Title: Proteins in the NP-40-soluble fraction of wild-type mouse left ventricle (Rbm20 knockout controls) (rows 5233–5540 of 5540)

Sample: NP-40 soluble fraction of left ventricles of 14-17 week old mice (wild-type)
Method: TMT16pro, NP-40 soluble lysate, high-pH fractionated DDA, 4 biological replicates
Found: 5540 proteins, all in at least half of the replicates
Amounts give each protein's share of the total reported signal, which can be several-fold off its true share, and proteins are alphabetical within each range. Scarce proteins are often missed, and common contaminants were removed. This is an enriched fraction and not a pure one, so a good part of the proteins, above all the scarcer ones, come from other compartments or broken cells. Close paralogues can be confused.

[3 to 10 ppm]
Amz2 (Archaemetzincin-2); Angpt1 (Angiopoietin-1); Anp32e (Acidic leucine-rich nuclear phosphoprotein 32 family member E); B4gat1 (Beta-1,4-glucuronyltransferase 1); Casp1 (Caspase-1); Casp9 (Caspase-9); Ccdc102a (Coiled-coil domain-containing protein 102A); Cd200 (OX-2 membrane glycoprotein); Cdk17 (Cyclin-dependent kinase 17); Chmp5 (Charged multivesicular body protein 5); Cic (Protein capicua homolog); Dbr1 (Lariat debranching enzyme); Dock2 (Dedicator of cytokinesis protein 2); Dusp22 (Dual specificity protein phosphatase 22); Dusp28 (Dual specificity phosphatase 28); Eif1 (Eukaryotic translation initiation factor 1); Eri1 (3'-5' exoribonuclease 1); Exoc6 (Exocyst complex component 6); Fastkd3 (FAST kinase domain-containing protein 3, mitochondrial); Fbxo21 (F-box only protein 21); Fbxw8 (F-box/WD repeat-containing protein 8); Gusb (Beta-glucuronidase); H2-Ab1 (H-2 class II histocompatibility antigen, A-D beta chain); Hgfac (Hepatocyte growth factor activator serine protease); Ibtk (Inhibitor of Bruton tyrosine kinase).
Ifi203 (Interferon-activable protein 203); Itga2b (Integrin alpha-IIb); Kdm6a (Lysine-specific demethylase 6A); Kdsr (3-ketodihydrosphingosine reductase); Lpcat3 (Lysophospholipid acyltransferase 5); Mettl9 (Protein-L-histidine N-pros-methyltransferase); Mtx3 (Metaxin); Ndrg1 (Protein NDRG1); Ndrg3 (Protein NDRG3); Nfix (Nuclear factor 1 X-type); Nin (Ninein); Nol6 (Nucleolar protein 6); Nucb1 (Nucleobindin-1); Nup37 (Nucleoporin Nup37); Pbdc1 (Protein PBDC1); Pde8a (High affinity cAMP-specific and IBMX-insensitive 3',5'-cyclic phosphodiesterase 8A); Pex7 (Peroxisomal targeting signal 2 receptor); Phf23 (PHD finger protein 23); Pkp1 (Plakophilin-1); Prp4k (Serine/threonine-protein kinase PRP4 homolog); Psd3 (PH and SEC7 domain-containing protein 3); Ptar1 (Protein prenyltransferase alpha subunit repeat-containing 1); Ptpn14 (Tyrosine-protein phosphatase non-receptor type 14); Rbm38 (RNA-binding protein 38); Rbms2 (RNA-binding motif, single-stranded-interacting protein 2).
Rint1 (RAD50-interacting protein 1); Secisbp2 (Selenocysteine insertion sequence-binding protein 2); Sh3bp5l (SH3 domain-binding protein 5-like); Sh3gl1 (Endophilin-A2); Slfn14 (Protein SLFN14); Syngr1 (Synaptogyrin-1); Tbpl2 (TATA box-binding protein-like 2); Tfcp2 (Alpha-globin transcription factor CP2); Tgfbrap1 (Transforming growth factor-beta receptor-associated protein 1); Thtpa (Thiamine-triphosphatase); Tie1 (Tyrosine-protein kinase receptor Tie-1); Tmem63a (Mechanosensitive cation channel TMEM63A); Ttc4 (Tetratricopeptide repeat protein 4); Usp3 (Ubiquitin carboxyl-terminal hydrolase 3); Wdr55 (WD repeat-containing protein 55); Xpnpep2 (Xaa-Pro aminopeptidase 2); Yif1a (Protein YIF1A); Ythdc1 (YTH domain-containing protein 1); Znf629 (Zinc finger protein 629).

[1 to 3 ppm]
Abl2 (Tyrosine-protein kinase ABL2); Ackr3 (Atypical chemokine receptor 3); Acvrl1 (Activin receptor type-1-like); Adamtsl2 (ADAMTS-like protein 2); Aga (N(4)-(beta-N-acetylglucosaminyl)-L-asparaginase); Agpat1 (1-acyl-sn-glycerol-3-phosphate acyltransferase alpha); Agpat5 (1-acyl-sn-glycerol-3-phosphate acyltransferase epsilon); Aip (AH receptor-interacting protein); Akap7 (A-kinase anchor protein 7 isoform gamma); Alg14 (UDP-N-acetylglucosamine transferase subunit ALG14); Amdhd2 (N-acetylglucosamine-6-phosphate deacetylase); Ap5s1 (AP-5 complex subunit sigma-1); Arhgap25 (Rho GTPase-activating protein 25); Arhgap44 (Rho GTPase-activating protein 44); Arhgef40 (Rho guanine nucleotide exchange factor 40); Atf1 (Cyclic AMP-dependent transcription factor ATF-1); Atp9b (Probable phospholipid-transporting ATPase IIB); Atxn3 (Ataxin-3); Bcar1 (Breast cancer anti-estrogen resistance protein 1); Bltp1 (Bridge-like lipid transfer protein family member 1); Bmi1 (Polycomb complex protein BMI-1); C9orf72 (Guanine nucleotide exchange factor C9orf72 homolog); Casz1 (Zinc finger protein castor homolog 1); Cbr3 (Carbonyl reductase [NADPH] 3); Ccdc8 (Coiled-coil domain-containing protein 8 homolog); Ccm2 (Cerebral cavernous malformations protein 2 homolog); Ccnh (Cyclin-H); Ccnk (Cyclin-K).
Cdc42ep4 (Cdc42 effector protein 4); Cdh19 (Cadherin 19, type 2); Cdk18 (Cyclin-dependent kinase 18); Cdkal1 (Threonylcarbamoyladenosine tRNA methylthiotransferase); Cds2 (Phosphatidate cytidylyltransferase 2); Cep85 (Centrosomal protein of 85 kDa); Chd1l (Chromodomain-helicase-DNA-binding protein 1-like); Chtop (Chromatin target of PRMT1 protein); Cit (Citron Rho-interacting kinase); Clstn1 (Calsyntenin-1); Cmss1 (Protein CMSS1); Cnksr1 (Connector enhancer of kinase suppressor of Ras 1); Cnot2 (CCR4-NOT transcription complex subunit 2); Cnot9 (CCR4-NOT transcription complex subunit 9); Cnpy2 (Protein canopy homolog 2); Cnst (Consortin); Coa6 (Cytochrome c oxidase assembly factor 6 homolog); Coq8b (Atypical kinase COQ8B, mitochondrial); Crybg1 (Crystallin beta-gamma domain-containing 1); Ctrl (Chymopasin); Cul9 (Cullin-9); Cwc15 (Spliceosome-associated protein CWC15 homolog); Cyb5d2 (Neuferricin); Dcp1a (mRNA-decapping enzyme 1A); Dera (Deoxyribose-phosphate aldolase); Dlc1 (Rho GTPase-activating protein 7); Dnah3 (Dynein axonemal heavy chain 3); Dnajc1 (DnaJ homolog subfamily C member 1).
Dr1 (Protein Dr1); Enpp1 (Ectonucleotide pyrophosphatase/phosphodiesterase family member 1); Epb41l5 (Band 4.1-like protein 5); Fam169a (Soluble lamin-associated protein of 75 kDa); Fam20b (Glycosaminoglycan xylosylkinase); Fam234b (Protein FAM234B); Fbxo42 (F-box only protein 42); Fbxo7 (F-box only protein 7); Fndc3b (Fibronectin type III domain-containing protein 3B); Fntb (Protein farnesyltransferase subunit beta); FRRS1 (Ferric-chelate reductase 1); Fut8 (Alpha-(1,6)-fucosyltransferase); Gal3st3 (Galactose-3-O-sulfotransferase 3); Gata4 (Transcription factor GATA-4); Gde1 (Glycerophosphodiester phosphodiesterase 1); Ggt5 (Glutathione hydrolase 5 proenzyme); Gm13698 (Predicted gene 13691); Gpaa1 (GPI-anchor transamidase component GPAA1); Gpsm1 (G-protein-signaling modulator 1); Hexd (Hexosaminidase D); Ighv5-16 (Immunoglobulin heavy variable 5-16); Ighv6-6 (Immunoglobulin heavy variable 6-6); Igkv5-39 (Immunoglobulin kappa variable 5-39); Il6st (Interleukin-6 receptor subunit beta); Irgm2 (Immunity-related GTPase family M protein 2); Katnal1 (Katanin p60 ATPase-containing subunit A-like 1); Krit1 (Krev interaction trapped protein 1); Lama1 (Laminin subunit alpha-1).
Limd2 (LIM domain-containing protein 2); Lipc (Hepatic triacylglycerol lipase); Lman2l (VIP36-like protein); Lrch1 (Leucine-rich repeat and calponin homology domain-containing protein 1); Lrrc20 (Leucine-rich repeat-containing protein 20); LRWD1 (Leucine-rich repeat and WD repeat-containing protein 1); Lsp1 (Lymphocyte-specific protein 1); Madd (MAP kinase-activating death domain protein); Magi1 (Membrane-associated guanylate kinase, WW and PDZ domain-containing protein 1); Man1a1 (Mannosyl-oligosaccharide 1,2-alpha-mannosidase IA); Maoa (Amine oxidase [flavin-containing] A); Map6 (Microtubule-associated protein 6); Mapda (N6-Methyl-AMP deaminase); Mapkap1 (Target of rapamycin complex 2 subunit MAPKAP1); Mcm4 (DNA replication licensing factor MCM4); Mcmbp (Mini-chromosome maintenance complex-binding protein); Mcrip2 (MAPK regulated corepressor interacting protein 2); Med13 (Mediator of RNA polymerase II transcription subunit 13); Med16 (Mediator of RNA polymerase II transcription subunit 16); Med20 (Mediator of RNA polymerase II transcription subunit 20); Mier1 (Mesoderm induction early response protein 1); Mknk2 (MAP kinase-interacting serine/threonine-protein kinase 2); Mlxipl (Carbohydrate-responsive element-binding protein); Mre11 (Double-strand break repair protein MRE11); Mtrr (Methionine synthase reductase); Naa20 (N-alpha-acetyltransferase 20); Nagpa (N-acetylglucosamine-1-phosphodiester alpha-N-acetylglucosaminidase); Ndc1 (Nucleoporin NDC1).
Nelfa (Negative elongation factor A); Nifk (MKI67 FHA domain-interacting nucleolar phosphoprotein); Nkiras1 (NF-kappa-B inhibitor-interacting Ras-like protein 1); Noc2l (Nucleolar complex protein 2 homolog); Nop53 (Ribosome biogenesis protein NOP53); Notch3 (Neurogenic locus notch homolog protein 3); Nsun5 (28S rRNA (cytosine-C(5))-methyltransferase); Nt5c (5'(3')-deoxyribonucleotidase, cytosolic type); P2rx4 (P2X purinoceptor 4); Pank2 (Pantothenate kinase 2, mitochondrial); Pdzd8 (PDZ domain-containing protein 8); Pex16 (Peroxisomal membrane protein PEX16); Pex3 (Peroxisomal biogenesis factor 3); Phax (Phosphorylated adapter RNA export protein); Phf6 (PHD finger protein 6); Pick1 (PRKCA-binding protein); Pla2g4c (Cytosolic phospholipase A2 gamma); Plaat3 (Phospholipase A and acyltransferase 3); Plekha6 (Pleckstrin homology domain-containing family A member 6); Plxna2 (Plexin-A2); Pnpla7 (Patatin-like phospholipase domain-containing protein 7); Pold2 (DNA polymerase delta subunit 2); Polr1c (DNA-directed RNA polymerases I and III subunit RPAC1); Ppp1r18 (Phostensin); Ppp2r1b (Serine/threonine-protein phosphatase 2A 65 kDa regulatory subunit A beta isoform); Prelid3b (PRELI domain containing protein 3B); Prps2 (Ribose-phosphate pyrophosphokinase 2); Psph (Phosphoserine phosphatase).
Ptdss2 (Phosphatidylserine synthase 2); Ptp4a2 (Protein tyrosine phosphatase type IVA 2); Ptpn4 (Tyrosine-protein phosphatase non-receptor type 4); Puf60 (Poly(U)-binding-splicing factor PUF60); Q3TQI7 (Splicing factor C9orf78 homolog); Q8K039 (Uncharacterized protein KIAA1143 homolog); R3hdm4 (R3H domain-containing protein 4); Rab31 (Ras-related protein Rab-31); Rassf2 (Ras association domain-containing protein 2); Rbp7 (Retinoid-binding protein 7); Reck (Reversion-inducing cysteine-rich protein with Kazal motifs); Rnf10 (E3 ubiquitin-protein ligase RNF10); Rnf113a2 (Ring finger protein 113A2); Rnf141 (RING finger protein 141); Rnf216 (E3 ubiquitin-protein ligase RNF216); Rps6ka1 (Ribosomal protein S6 kinase alpha-1); Rpusd2 (Pseudouridylate synthase RPUSD2); Rragc (Ras-related GTP-binding protein C); Rrp12 (RRP12-like protein); Rxrb (Retinoic acid receptor RXR-beta); Sat2 (Thialysine N-epsilon-acetyltransferase); Sec14l1 (SEC14-like protein 1); Selenot (Thioredoxin reductase-like selenoprotein T); Sema3c (Semaphorin-3C); Sirt4 (NAD-dependent protein lipoamidase sirtuin-4, mitochondrial); Slc30a7 (Zinc transporter 7); Slc38a10 (Solute carrier family 38 member 10); Slc7a6os (Probable RNA polymerase II nuclear localization protein SLC7A6OS).
Slu7 (Pre-mRNA-splicing factor SLU7); Smg5 (Nonsense-mediated mRNA decay factor SMG5); Smg7 (Nonsense-mediated mRNA decay factor SMG7); Snrpe (Small nuclear ribonucleoprotein E); Sp4 (Transcription factor Sp4); Srfbp1 (Serum response factor-binding protein 1); Ssh1 (Protein phosphatase Slingshot homolog 1); St3gal5 (Lactosylceramide alpha-2,3-sialyltransferase); Stxbp5 (Syntaxin-binding protein 5); Sugp2 (SURP and G-patch domain-containing protein 2); Szt2 (KICSTOR complex protein SZT2); Tax1bp3 (Tax1-binding protein 3); Tbc1d2b (TBC1 domain family member 2B); Tbca (Tubulin-specific chaperone A); Tbck (TBC domain-containing protein kinase-like protein); Tbl1x (F-box-like/WD repeat-containing protein TBL1X); Tbl3 (Transducin beta-like protein 3); Tcaf2 (TRPM8 channel-associated factor 2); Tfpi (Tissue factor pathway inhibitor); Thoc1 (THO complex subunit 1); Thoc6 (THO complex subunit 6 homolog); Timm17b (Mitochondrial import inner membrane translocase subunit Tim17-B); Timm29 (Mitochondrial import inner membrane translocase subunit Tim29); Tle1 (Transducin-like enhancer protein 1); Tmed5 (Transmembrane emp24 domain-containing protein 5); Tmem33 (Transmembrane protein 33); Tmem35a (Novel acetylcholine receptor chaperone); Tnfaip1 (BTB/POZ domain-containing adapter for CUL3-mediated RhoA degradation protein 2).
Tsen34 (tRNA-splicing endonuclease subunit Sen34); Tspan9 (Tetraspanin-9); Uri1 (Unconventional prefoldin RPB5 interactor); Usf2 (Upstream stimulatory factor 2); Utp25 (U3 small nucleolar RNA-associated protein 25 homolog); Vezt (Vezatin); Vwa7 (von Willebrand factor A domain-containing protein 7); Wdr33 (pre-mRNA 3' end processing protein WDR33); Wdr70 (WD repeat-containing protein 70); Wdr91 (WD repeat-containing protein 91); Yif1b (Protein YIF1B); Yipf5 (Protein YIPF5); Zbtb20 (Zinc finger and BTB domain-containing protein 20); Zc3h8 (Zinc finger CCCH domain-containing protein 8); Zfx (Zinc finger X-chromosomal protein); Zgpat (Zinc finger CCCH-type with G patch domain-containing protein); Zmym2 (Zinc finger MYM-type protein 2); Znf277 (Zinc finger protein 277); Znf346 (Zinc finger protein 346); Znf672 (Zinc finger protein 672); Znhit6 (Box C/D snoRNA protein 1).

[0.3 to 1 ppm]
2210010C04Rik (RIKEN cDNA 2210010C04 gene); Arhgef15 (Rho guanine nucleotide exchange factor 15); Clptm1l (Lipid scramblase CLPTM1L); Fbxo32 (F-box only protein 32); Gan (Gigaxonin); Igsf8 (Immunoglobulin superfamily member 8); Lrrk2 (Leucine-rich repeat serine/threonine-protein kinase 2); Mcm7 (DNA replication licensing factor MCM7); Mid1 (E3 ubiquitin-protein ligase Midline-1); Mon1b (Vacuolar fusion protein MON1 homolog B); Mvb12a (Multivesicular body subunit 12A); Nob1 (RNA-binding protein NOB1); Nol3 (Nucleolar protein 3); Nol9 (Polynucleotide 5'-hydroxyl-kinase NOL9); Nppa (Natriuretic peptides A); Pdcd2 (Programmed cell death protein 2); Pdgfrb (Platelet-derived growth factor receptor beta); Plau (Urokinase-type plasminogen activator).
Ppp4c (Serine/threonine-protein phosphatase 4 catalytic subunit); Srrm1 (Serine/arginine repetitive matrix protein 1); Ttl (Tubulin--tyrosine ligase); Zc3h4 (Zinc finger CCCH domain-containing protein 4).